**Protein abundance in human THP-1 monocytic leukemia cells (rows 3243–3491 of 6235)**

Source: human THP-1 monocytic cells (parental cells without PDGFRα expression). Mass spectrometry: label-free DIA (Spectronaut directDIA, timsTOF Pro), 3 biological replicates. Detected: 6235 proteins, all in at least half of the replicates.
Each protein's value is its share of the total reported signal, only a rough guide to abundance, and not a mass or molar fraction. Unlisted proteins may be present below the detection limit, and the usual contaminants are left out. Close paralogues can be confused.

{"gene_name": "SHMT1", "protein_name": "Serine hydroxymethyltransferase, cytosolic", "amount (ppm)": 44}
{"gene_name": "BAG1", "protein_name": "BAG family molecular chaperone regulator 1", "amount (ppm)": 44}
{"gene_name": "HTT", "protein_name": "Huntingtin", "amount (ppm)": 44}
{"gene_name": "CTU2", "protein_name": "Cytoplasmic tRNA 2-thiolation protein 2", "amount (ppm)": 44}
{"gene_name": "GNL1", "protein_name": "Guanine nucleotide-binding protein-like 1", "amount (ppm)": 44}
{"gene_name": "ZW10", "protein_name": "Centromere/kinetochore protein zw10 homolog", "amount (ppm)": 44}
{"gene_name": "APOBEC3C", "protein_name": "DNA dC->dU-editing enzyme APOBEC-3C", "amount (ppm)": 44}
{"gene_name": "SUPT4H1", "protein_name": "Transcription elongation factor SPT4", "amount (ppm)": 44}
{"gene_name": "EP300", "protein_name": "Histone acetyltransferase p300", "amount (ppm)": 44}
{"gene_name": "ARMC1", "protein_name": "Armadillo repeat-containing protein 1", "amount (ppm)": 44}
{"gene_name": "KDSR", "protein_name": "3-ketodihydrosphingosine reductase", "amount (ppm)": 44}
{"gene_name": "PPM1F", "protein_name": "Protein phosphatase 1F", "amount (ppm)": 44}
{"gene_name": "GET4", "protein_name": "Golgi to ER traffic protein 4 homolog", "amount (ppm)": 44}
{"gene_name": "TWF1", "protein_name": "Twinfilin-1", "amount (ppm)": 44}
{"gene_name": "MEAF6", "protein_name": "Chromatin modification-related protein MEAF6", "amount (ppm)": 44}
{"gene_name": "HS1BP3", "protein_name": "HCLS1-binding protein 3", "amount (ppm)": 44}
{"gene_name": "NSD2", "protein_name": "Histone-lysine N-methyltransferase NSD2", "amount (ppm)": 44}
{"gene_name": "BYSL", "protein_name": "Bystin", "amount (ppm)": 44}
{"gene_name": "RDH13", "protein_name": "Retinol dehydrogenase 13", "amount (ppm)": 44}
{"gene_name": "VKORC1", "protein_name": "Vitamin K epoxide reductase complex subunit 1", "amount (ppm)": 44}
{"gene_name": "ARAP1", "protein_name": "Arf-GAP with Rho-GAP domain, ANK repeat and PH domain-containing protein 1", "amount (ppm)": 44}
{"gene_name": "CD81", "protein_name": "CD81 antigen", "amount (ppm)": 44}
{"gene_name": "IMPA2", "protein_name": "Inositol monophosphatase 2", "amount (ppm)": 44}
{"gene_name": "PRPSAP1", "protein_name": "Phosphoribosyl pyrophosphate synthase-associated protein 1", "amount (ppm)": 44}
{"gene_name": "MRPS18B", "protein_name": "Small ribosomal subunit protein mS40", "amount (ppm)": 44}
{"gene_name": "RRM2B", "protein_name": "Ribonucleoside-diphosphate reductase subunit M2 B", "amount (ppm)": 44}
{"gene_name": "RBM5", "protein_name": "RNA-binding protein 5", "amount (ppm)": 43}
{"gene_name": "EIF2B2", "protein_name": "Translation initiation factor eIF2B subunit beta", "amount (ppm)": 43}
{"gene_name": "UFSP2", "protein_name": "Ufm1-specific protease 2", "amount (ppm)": 43}
{"gene_name": "PAK1", "protein_name": "Serine/threonine-protein kinase PAK 1", "amount (ppm)": 43}
{"gene_name": "ARFGEF1", "protein_name": "Brefeldin A-inhibited guanine nucleotide-exchange protein 1", "amount (ppm)": 43}
{"gene_name": "STX17", "protein_name": "Syntaxin-17", "amount (ppm)": 43}
{"gene_name": "TYK2", "protein_name": "Non-receptor tyrosine-protein kinase TYK2", "amount (ppm)": 43}
{"gene_name": "CDK11B", "protein_name": "Cyclin-dependent kinase 11B", "amount (ppm)": 43}
{"gene_name": "FAM20B", "protein_name": "Glycosaminoglycan xylosylkinase", "amount (ppm)": 43}
{"gene_name": "SLC7A11", "protein_name": "Cystine/glutamate transporter", "amount (ppm)": 43}
{"gene_name": "AIF1", "protein_name": "Allograft inflammatory factor 1", "amount (ppm)": 43}
{"gene_name": "ADGRL3", "protein_name": "Adhesion G protein-coupled receptor L3", "amount (ppm)": 43}
{"gene_name": "GSK3A", "protein_name": "Glycogen synthase kinase-3 alpha", "amount (ppm)": 43}
{"gene_name": "BUD23", "protein_name": "18S rRNA (guanine-N(7))-methyltransferase", "amount (ppm)": 43}
{"gene_name": "EHBP1L1", "protein_name": "EH domain-binding protein 1-like protein 1", "amount (ppm)": 43}
{"gene_name": "CUTC", "protein_name": "Copper homeostasis protein cutC homolog", "amount (ppm)": 43}
{"gene_name": "SEPHS2", "protein_name": "Selenide, water dikinase 2", "amount (ppm)": 43}
{"gene_name": "OTUD4", "protein_name": "OTU domain-containing protein 4", "amount (ppm)": 43}
{"gene_name": "GGA2", "protein_name": "ADP-ribosylation factor-binding protein GGA2", "amount (ppm)": 43}
{"gene_name": "SMAD5", "protein_name": "Mothers against decapentaplegic homolog 5", "amount (ppm)": 43}
{"gene_name": "ACOT1", "protein_name": "Acyl-coenzyme A thioesterase 1", "amount (ppm)": 43}
{"gene_name": "IRAK4", "protein_name": "Interleukin-1 receptor-associated kinase 4", "amount (ppm)": 43}
{"gene_name": "NMNAT1", "protein_name": "Nicotinamide/nicotinic acid mononucleotide adenylyltransferase 1", "amount (ppm)": 43}
{"gene_name": "MRPL4", "protein_name": "Large ribosomal subunit protein uL4m", "amount (ppm)": 43}
{"gene_name": "MTPN", "protein_name": "Myotrophin", "amount (ppm)": 43}
{"gene_name": "INSR", "protein_name": "Insulin receptor", "amount (ppm)": 43}
{"gene_name": "CLASP1", "protein_name": "CLIP-associating protein 1", "amount (ppm)": 43}
{"gene_name": "NGLY1", "protein_name": "Peptide-N(4)-(N-acetyl-beta-glucosaminyl)asparagine amidase", "amount (ppm)": 43}
{"gene_name": "TERF2", "protein_name": "Telomeric repeat-binding factor 2", "amount (ppm)": 43}
{"gene_name": "PELP1", "protein_name": "Proline-, glutamic acid- and leucine-rich protein 1", "amount (ppm)": 43}
{"gene_name": "GPX8", "protein_name": "Probable glutathione peroxidase 8", "amount (ppm)": 43}
{"gene_name": "NTMT1", "protein_name": "N-terminal Xaa-Pro-Lys N-methyltransferase 1", "amount (ppm)": 43}
{"gene_name": "PPP3CB", "protein_name": "Serine/threonine-protein phosphatase 2B catalytic subunit beta isoform", "amount (ppm)": 43}
{"gene_name": "NADSYN1", "protein_name": "Glutamine-dependent NAD(+) synthetase", "amount (ppm)": 43}
{"gene_name": "SLC39A14", "protein_name": "Metal cation symporter ZIP14", "amount (ppm)": 43}
{"gene_name": "MTNAP1", "protein_name": "Mitochondrial nucleoid-associated protein 1", "amount (ppm)": 43}
{"gene_name": "GSE1", "protein_name": "Genetic suppressor element 1", "amount (ppm)": 43}
{"gene_name": "GUK1", "protein_name": "Guanylate kinase", "amount (ppm)": 43}
{"gene_name": "GTF3C3", "protein_name": "General transcription factor 3C polypeptide 3", "amount (ppm)": 43}
{"gene_name": "EVL", "protein_name": "Ena/VASP-like protein", "amount (ppm)": 43}
{"gene_name": "CHMP4A", "protein_name": "Charged multivesicular body protein 4a", "amount (ppm)": 43}
{"gene_name": "CCDC32", "protein_name": "Coiled-coil domain-containing protein 32", "amount (ppm)": 43}
{"gene_name": "MAP7D1", "protein_name": "MAP7 domain-containing protein 1", "amount (ppm)": 43}
{"gene_name": "MYO1C", "protein_name": "Unconventional myosin-Ic", "amount (ppm)": 43}
{"gene_name": "CSNK1D", "protein_name": "Casein kinase I isoform delta", "amount (ppm)": 43}
{"gene_name": "SRGAP2", "protein_name": "SLIT-ROBO Rho GTPase-activating protein 2", "amount (ppm)": 43}
{"gene_name": "ELP2", "protein_name": "Elongator complex protein 2", "amount (ppm)": 43}
{"gene_name": "DAG1", "protein_name": "Dystroglycan 1", "amount (ppm)": 43}
{"gene_name": "TRAM1", "protein_name": "Translocating chain-associated membrane protein 1", "amount (ppm)": 43}
{"gene_name": "IRF9", "protein_name": "Interferon regulatory factor 9", "amount (ppm)": 43}
{"gene_name": "NOP9", "protein_name": "Nucleolar protein 9", "amount (ppm)": 43}
{"gene_name": "NAAA", "protein_name": "N-acylethanolamine-hydrolyzing acid amidase", "amount (ppm)": 43}
{"gene_name": "ZNF428", "protein_name": "Zinc finger protein 428", "amount (ppm)": 42}
{"gene_name": "PBRM1", "protein_name": "Protein polybromo-1", "amount (ppm)": 42}
{"gene_name": "PTGR2", "protein_name": "Prostaglandin reductase 2", "amount (ppm)": 42}
{"gene_name": "MAPK12", "protein_name": "Mitogen-activated protein kinase 12", "amount (ppm)": 42}
{"gene_name": "CD68", "protein_name": "Macrosialin", "amount (ppm)": 42}
{"gene_name": "MIDEAS", "protein_name": "Mitotic deacetylase-associated SANT domain protein", "amount (ppm)": 42}
{"gene_name": "PI4KA", "protein_name": "Phosphatidylinositol 4-kinase alpha", "amount (ppm)": 42}
{"gene_name": "CHMP7", "protein_name": "Charged multivesicular body protein 7", "amount (ppm)": 42}
{"gene_name": "CUSTOS", "protein_name": "Protein CUSTOS", "amount (ppm)": 42}
{"gene_name": "PRKRA", "protein_name": "Interferon-inducible double-stranded RNA-dependent protein kinase activator A", "amount (ppm)": 42}
{"gene_name": "MGST1", "protein_name": "Microsomal glutathione S-transferase 1", "amount (ppm)": 42}
{"gene_name": "ACADS", "protein_name": "Short-chain specific acyl-CoA dehydrogenase, mitochondrial", "amount (ppm)": 42}
{"gene_name": "TMEM128", "protein_name": "Transmembrane protein 128", "amount (ppm)": 42}
{"gene_name": "EPB41L3", "protein_name": "Band 4.1-like protein 3", "amount (ppm)": 42}
{"gene_name": "WDR74", "protein_name": "WD repeat-containing protein 74", "amount (ppm)": 42}
{"gene_name": "DDI2", "protein_name": "Protein DDI1 homolog 2", "amount (ppm)": 42}
{"gene_name": "STX5", "protein_name": "Syntaxin-5", "amount (ppm)": 42}
{"gene_name": "METTL14", "protein_name": "N(6)-adenosine-methyltransferase non-catalytic subunit METTL14", "amount (ppm)": 42}
{"gene_name": "LRRC41", "protein_name": "Leucine-rich repeat-containing protein 41", "amount (ppm)": 42}
{"gene_name": "QTRT2", "protein_name": "Queuine tRNA-ribosyltransferase accessory subunit 2", "amount (ppm)": 42}
{"gene_name": "CHST14", "protein_name": "Carbohydrate sulfotransferase 14", "amount (ppm)": 42}
{"gene_name": "ANKFY1", "protein_name": "Rabankyrin-5", "amount (ppm)": 42}
{"gene_name": "SLC38A1", "protein_name": "Sodium-coupled neutral amino acid symporter 1", "amount (ppm)": 42}
{"gene_name": "MED1", "protein_name": "Mediator of RNA polymerase II transcription subunit 1", "amount (ppm)": 42}
{"gene_name": "ZNF22", "protein_name": "Zinc finger protein 22", "amount (ppm)": 42}
{"gene_name": "RING1", "protein_name": "E3 ubiquitin-protein ligase RING1", "amount (ppm)": 42}
{"gene_name": "TMA16", "protein_name": "Translation machinery-associated protein 16", "amount (ppm)": 42}
{"gene_name": "ORC3", "protein_name": "Origin recognition complex subunit 3", "amount (ppm)": 42}
{"gene_name": "SLC16A7", "protein_name": "Monocarboxylate transporter 2", "amount (ppm)": 42}
{"gene_name": "UAP1", "protein_name": "UDP-N-acetylhexosamine pyrophosphorylase", "amount (ppm)": 42}
{"gene_name": "BCL2", "protein_name": "Apoptosis regulator Bcl-2", "amount (ppm)": 42}
{"gene_name": "MED4", "protein_name": "Mediator of RNA polymerase II transcription subunit 4", "amount (ppm)": 42}
{"gene_name": "PXN", "protein_name": "Paxillin", "amount (ppm)": 42}
{"gene_name": "CD40", "protein_name": "Tumor necrosis factor receptor superfamily member 5", "amount (ppm)": 42}
{"gene_name": "KCTD10", "protein_name": "BTB/POZ domain-containing adapter for CUL3-mediated RhoA degradation protein 3", "amount (ppm)": 42}
{"gene_name": "RPS6KA1", "protein_name": "Ribosomal protein S6 kinase alpha-1", "amount (ppm)": 42}
{"gene_name": "ABI1", "protein_name": "Abl interactor 1", "amount (ppm)": 42}
{"gene_name": "DHRS7B", "protein_name": "Dehydrogenase/reductase SDR family member 7B", "amount (ppm)": 42}
{"gene_name": "PLPP6", "protein_name": "Polyisoprenoid diphosphate/phosphate phosphohydrolase PLPP6", "amount (ppm)": 42}
{"gene_name": "RGS19", "protein_name": "Regulator of G-protein signaling 19", "amount (ppm)": 42}
{"gene_name": "TM9SF1", "protein_name": "Transmembrane 9 superfamily member 1", "amount (ppm)": 42}
{"gene_name": "TFB2M", "protein_name": "Dimethyladenosine transferase 2, mitochondrial", "amount (ppm)": 42}
{"gene_name": "DGAT1", "protein_name": "Diacylglycerol O-acyltransferase 1", "amount (ppm)": 42}
{"gene_name": "GTF2E2", "protein_name": "Transcription initiation factor IIE subunit beta", "amount (ppm)": 42}
{"gene_name": "XPNPEP3", "protein_name": "Xaa-Pro aminopeptidase 3", "amount (ppm)": 42}
{"gene_name": "POLR3A", "protein_name": "DNA-directed RNA polymerase III subunit RPC1", "amount (ppm)": 42}
{"gene_name": "LAMTOR5", "protein_name": "Ragulator complex protein LAMTOR5", "amount (ppm)": 42}
{"gene_name": "RBMX2", "protein_name": "RNA-binding motif protein, X-linked 2", "amount (ppm)": 42}
{"gene_name": "ELOVL1", "protein_name": "Very long chain fatty acid elongase 1", "amount (ppm)": 42}
{"gene_name": "KNL1", "protein_name": "Outer kinetochore KNL1 complex subunit KNL1", "amount (ppm)": 42}
{"gene_name": "CPQ", "protein_name": "Carboxypeptidase Q", "amount (ppm)": 42}
{"gene_name": "PROS1", "protein_name": "Vitamin K-dependent protein S", "amount (ppm)": 42}
{"gene_name": "VPS33A", "protein_name": "Vacuolar protein sorting-associated protein 33A", "amount (ppm)": 42}
{"gene_name": "MORC2", "protein_name": "ATPase MORC2", "amount (ppm)": 42}
{"gene_name": "TRIM56", "protein_name": "E3 ubiquitin-protein ligase TRIM56", "amount (ppm)": 42}
{"gene_name": "PTGFRN", "protein_name": "Prostaglandin F2 receptor negative regulator", "amount (ppm)": 41}
{"gene_name": "PPP4R3B", "protein_name": "Serine/threonine-protein phosphatase 4 regulatory subunit 3B", "amount (ppm)": 41}
{"gene_name": "CYP51A1", "protein_name": "Lanosterol 14-alpha demethylase", "amount (ppm)": 41}
{"gene_name": "STRIP1", "protein_name": "Striatin-interacting protein 1", "amount (ppm)": 41}
{"gene_name": "PDLIM4", "protein_name": "PDZ and LIM domain protein 4", "amount (ppm)": 41}
{"gene_name": "PPP2R1B", "protein_name": "Serine/threonine-protein phosphatase 2A 65 kDa regulatory subunit A beta isoform", "amount (ppm)": 41}
{"gene_name": "ANAPC1", "protein_name": "Anaphase-promoting complex subunit 1", "amount (ppm)": 41}
{"gene_name": "WDR11", "protein_name": "WD repeat-containing protein 11", "amount (ppm)": 41}
{"gene_name": "NEU1", "protein_name": "Sialidase-1", "amount (ppm)": 41}
{"gene_name": "COG3", "protein_name": "Conserved oligomeric Golgi complex subunit 3", "amount (ppm)": 41}
{"gene_name": "TRIP11", "protein_name": "Thyroid receptor-interacting protein 11", "amount (ppm)": 41}
{"gene_name": "TMEM201", "protein_name": "Transmembrane protein 201", "amount (ppm)": 41}
{"gene_name": "SKIC3", "protein_name": "Superkiller complex protein 3", "amount (ppm)": 41}
{"gene_name": "NAT1", "protein_name": "Arylamine N-acetyltransferase 1", "amount (ppm)": 41}
{"gene_name": "MRPL53", "protein_name": "Large ribosomal subunit protein mL53", "amount (ppm)": 41}
{"gene_name": "MPI", "protein_name": "Mannose-6-phosphate isomerase", "amount (ppm)": 41}
{"gene_name": "TIMMDC1", "protein_name": "Complex I assembly factor TIMMDC1, mitochondrial", "amount (ppm)": 41}
{"gene_name": "DUS1L", "protein_name": "tRNA-dihydrouridine(16/17) synthase [NAD(P)(+)]-like", "amount (ppm)": 41}
{"gene_name": "OXA1L", "protein_name": "Mitochondrial inner membrane protein OXA1L", "amount (ppm)": 41}
{"gene_name": "PPP1R2", "protein_name": "Protein phosphatase inhibitor 2", "amount (ppm)": 41}
{"gene_name": "OXR1", "protein_name": "Oxidation resistance protein 1", "amount (ppm)": 41}
{"gene_name": "PAIP2", "protein_name": "Polyadenylate-binding protein-interacting protein 2", "amount (ppm)": 41}
{"gene_name": "DCAF1", "protein_name": "DDB1- and CUL4-associated factor 1", "amount (ppm)": 41}
{"gene_name": "UBE2T", "protein_name": "Ubiquitin-conjugating enzyme E2 T", "amount (ppm)": 41}
{"gene_name": "NRBP1", "protein_name": "Nuclear receptor-binding protein", "amount (ppm)": 41}
{"gene_name": "STK3", "protein_name": "Serine/threonine-protein kinase 3", "amount (ppm)": 41}
{"gene_name": "TRIM22", "protein_name": "E3 ubiquitin-protein ligase TRIM22", "amount (ppm)": 41}
{"gene_name": "AFTPH", "protein_name": "Aftiphilin", "amount (ppm)": 41}
{"gene_name": "NOM1", "protein_name": "Nucleolar MIF4G domain-containing protein 1", "amount (ppm)": 41}
{"gene_name": "KNOP1", "protein_name": "Lysine-rich nucleolar protein 1", "amount (ppm)": 41}
{"gene_name": "PPIL4", "protein_name": "Peptidyl-prolyl cis-trans isomerase-like 4", "amount (ppm)": 41}
{"gene_name": "CAND2", "protein_name": "Cullin-associated NEDD8-dissociated protein 2", "amount (ppm)": 41}
{"gene_name": "CNN3", "protein_name": "Calponin-3", "amount (ppm)": 41}
{"gene_name": "FAM136A", "protein_name": "Protein FAM136A", "amount (ppm)": 41}
{"gene_name": "ZMYM4", "protein_name": "Zinc finger MYM-type protein 4", "amount (ppm)": 41}
{"gene_name": "MEFV", "protein_name": "Pyrin", "amount (ppm)": 41}
{"gene_name": "GGA1", "protein_name": "ADP-ribosylation factor-binding protein GGA1", "amount (ppm)": 41}
{"gene_name": "SRGN", "protein_name": "Serglycin", "amount (ppm)": 41}
{"gene_name": "DYM", "protein_name": "Dymeclin", "amount (ppm)": 41}
{"gene_name": "NR3C1", "protein_name": "Glucocorticoid receptor", "amount (ppm)": 41}
{"gene_name": "ATG9A", "protein_name": "Autophagy-related protein 9A", "amount (ppm)": 41}
{"gene_name": "TBC1D10B", "protein_name": "TBC1 domain family member 10B", "amount (ppm)": 41}
{"gene_name": "ARIH1", "protein_name": "E3 ubiquitin-protein ligase ARIH1", "amount (ppm)": 41}
{"gene_name": "UPF2", "protein_name": "Regulator of nonsense transcripts 2", "amount (ppm)": 41}
{"gene_name": "TBC1D2B", "protein_name": "TBC1 domain family member 2B", "amount (ppm)": 41}
{"gene_name": "ERG28", "protein_name": "Ergosterol biosynthetic protein 28 homolog", "amount (ppm)": 41}
{"gene_name": "ACOT13", "protein_name": "Acyl-coenzyme A thioesterase 13", "amount (ppm)": 41}
{"gene_name": "HSPA13", "protein_name": "Heat shock 70 kDa protein 13", "amount (ppm)": 41}
{"gene_name": "NFKB2", "protein_name": "Nuclear factor NF-kappa-B p100 subunit", "amount (ppm)": 41}
{"gene_name": "TIMM17A", "protein_name": "Mitochondrial import inner membrane translocase subunit Tim17-A", "amount (ppm)": 41}
{"gene_name": "URB1", "protein_name": "Nucleolar pre-ribosomal-associated protein 1", "amount (ppm)": 41}
{"gene_name": "CBX4", "protein_name": "E3 SUMO-protein ligase CBX4", "amount (ppm)": 41}
{"gene_name": "DSG2", "protein_name": "Desmoglein-2", "amount (ppm)": 41}
{"gene_name": "RCL1", "protein_name": "RNA 3'-terminal phosphate cyclase-like protein", "amount (ppm)": 40}
{"gene_name": "MAP3K4", "protein_name": "Mitogen-activated protein kinase kinase kinase 4", "amount (ppm)": 40}
{"gene_name": "TAF5", "protein_name": "Transcription initiation factor TFIID subunit 5", "amount (ppm)": 40}
{"gene_name": "SUMO3", "protein_name": "Small ubiquitin-related modifier 3", "amount (ppm)": 40}
{"gene_name": "SP100", "protein_name": "Nuclear autoantigen Sp-100", "amount (ppm)": 40}
{"gene_name": "RAB4B", "protein_name": "Ras-related protein Rab-4B", "amount (ppm)": 40}
{"gene_name": "KIAA2013", "protein_name": "Uncharacterized protein KIAA2013", "amount (ppm)": 40}
{"gene_name": "STK38", "protein_name": "Serine/threonine-protein kinase 38", "amount (ppm)": 40}
{"gene_name": "ATL2", "protein_name": "Atlastin-2", "amount (ppm)": 40}
{"gene_name": "FRYL", "protein_name": "Protein furry homolog-like", "amount (ppm)": 40}
{"gene_name": "AGT", "protein_name": "Angiotensinogen", "amount (ppm)": 40}
{"gene_name": "ITSN2", "protein_name": "Intersectin-2", "amount (ppm)": 40}
{"gene_name": "SLC25A15", "protein_name": "Mitochondrial ornithine transporter 1", "amount (ppm)": 40}
{"gene_name": "AAGAB", "protein_name": "Alpha- and gamma-adaptin-binding protein p34", "amount (ppm)": 40}
{"gene_name": "PITPNA", "protein_name": "Phosphatidylinositol transfer protein alpha isoform", "amount (ppm)": 40}
{"gene_name": "EIF4E2", "protein_name": "Eukaryotic translation initiation factor 4E type 2", "amount (ppm)": 40}
{"gene_name": "NDUFAF4", "protein_name": "NADH dehydrogenase [ubiquinone] 1 alpha subcomplex assembly factor 4", "amount (ppm)": 40}
{"gene_name": "GTPBP10", "protein_name": "GTP-binding protein 10", "amount (ppm)": 40}
{"gene_name": "MYL9", "protein_name": "Myosin regulatory light polypeptide 9", "amount (ppm)": 40}
{"gene_name": "GALK2", "protein_name": "N-acetylgalactosamine kinase", "amount (ppm)": 40}
{"gene_name": "NPC1", "protein_name": "NPC intracellular cholesterol transporter 1", "amount (ppm)": 40}
{"gene_name": "OSBPL8", "protein_name": "Oxysterol-binding protein-related protein 8", "amount (ppm)": 40}
{"gene_name": "CHD1", "protein_name": "Chromodomain-helicase-DNA-binding protein 1", "amount (ppm)": 40}
{"gene_name": "NCOR1", "protein_name": "Nuclear receptor corepressor 1", "amount (ppm)": 40}
{"gene_name": "METTL1", "protein_name": "tRNA (guanine-N(7)-)-methyltransferase", "amount (ppm)": 40}
{"gene_name": "MBD2", "protein_name": "Methyl-CpG-binding domain protein 2", "amount (ppm)": 40}
{"gene_name": "SHTN1", "protein_name": "Shootin-1", "amount (ppm)": 40}
{"gene_name": "PXMP2", "protein_name": "Peroxisomal membrane protein 2", "amount (ppm)": 40}
{"gene_name": "PPP1R21", "protein_name": "Protein phosphatase 1 regulatory subunit 21", "amount (ppm)": 40}
{"gene_name": "SPTY2D1", "protein_name": "Protein SPT2 homolog", "amount (ppm)": 40}
{"gene_name": "CHLSN", "protein_name": "Protein cholesin", "amount (ppm)": 40}
{"gene_name": "RPTOR", "protein_name": "Regulatory-associated protein of mTOR", "amount (ppm)": 40}
{"gene_name": "CLN6", "protein_name": "Ceroid-lipofuscinosis neuronal protein 6", "amount (ppm)": 40}
{"gene_name": "CIAO2A", "protein_name": "Cytosolic iron-sulfur assembly component 2A", "amount (ppm)": 40}
{"gene_name": "USP11", "protein_name": "Ubiquitin carboxyl-terminal hydrolase 11", "amount (ppm)": 40}
{"gene_name": "NT5C2", "protein_name": "Cytosolic purine 5'-nucleotidase", "amount (ppm)": 40}
{"gene_name": "GCLC", "protein_name": "Glutamate--cysteine ligase catalytic subunit", "amount (ppm)": 40}
{"gene_name": "CTSA", "protein_name": "Lysosomal protective protein", "amount (ppm)": 40}
{"gene_name": "FES", "protein_name": "Tyrosine-protein kinase Fes/Fps", "amount (ppm)": 40}
{"gene_name": "USE1", "protein_name": "Vesicle transport protein USE1", "amount (ppm)": 40}
{"gene_name": "HMGN3", "protein_name": "High mobility group nucleosome-binding domain-containing protein 3", "amount (ppm)": 40}
{"gene_name": "ASCC2", "protein_name": "Activating signal cointegrator 1 complex subunit 2", "amount (ppm)": 40}
{"gene_name": "CXXC1", "protein_name": "CXXC-type zinc finger protein 1", "amount (ppm)": 40}
{"gene_name": "ARHGAP35", "protein_name": "Rho GTPase-activating protein 35", "amount (ppm)": 40}
{"gene_name": "RIGI", "protein_name": "Antiviral innate immune response receptor RIG-I", "amount (ppm)": 40}
{"gene_name": "SBNO1", "protein_name": "Protein strawberry notch homolog 1", "amount (ppm)": 40}
{"gene_name": "LEMD3", "protein_name": "Inner nuclear membrane protein Man1", "amount (ppm)": 40}
{"gene_name": "STRN3", "protein_name": "Striatin-3", "amount (ppm)": 40}
{"gene_name": "KIN", "protein_name": "DNA/RNA-binding protein KIN17", "amount (ppm)": 40}
{"gene_name": "USP48", "protein_name": "Ubiquitin carboxyl-terminal hydrolase 48", "amount (ppm)": 40}
{"gene_name": "PACS1", "protein_name": "Phosphofurin acidic cluster sorting protein 1", "amount (ppm)": 40}
{"gene_name": "MDC1", "protein_name": "Mediator of DNA damage checkpoint protein 1", "amount (ppm)": 40}
{"gene_name": "HDAC6", "protein_name": "Protein deacetylase HDAC6", "amount (ppm)": 40}
{"gene_name": "CEP43", "protein_name": "Centrosomal protein 43", "amount (ppm)": 40}
{"gene_name": "TCF25", "protein_name": "Ribosome quality control complex subunit TCF25", "amount (ppm)": 40}
{"gene_name": "MRPL43", "protein_name": "Large ribosomal subunit protein mL43", "amount (ppm)": 40}
{"gene_name": "SEC11C", "protein_name": "Signal peptidase complex catalytic subunit SEC11C", "amount (ppm)": 40}
{"gene_name": "ERCC2", "protein_name": "General transcription and DNA repair factor IIH helicase subunit XPD", "amount (ppm)": 40}
{"gene_name": "RNF126", "protein_name": "E3 ubiquitin-protein ligase RNF126", "amount (ppm)": 40}
{"gene_name": "NDUFB8", "protein_name": "NADH dehydrogenase [ubiquinone] 1 beta subcomplex subunit 8, mitochondrial", "amount (ppm)": 40}
{"gene_name": "EVI2B", "protein_name": "Protein EVI2B", "amount (ppm)": 39}
{"gene_name": "ALKBH5", "protein_name": "RNA demethylase ALKBH5", "amount (ppm)": 39}
{"gene_name": "MORC3", "protein_name": "MORC family CW-type zinc finger protein 3", "amount (ppm)": 39}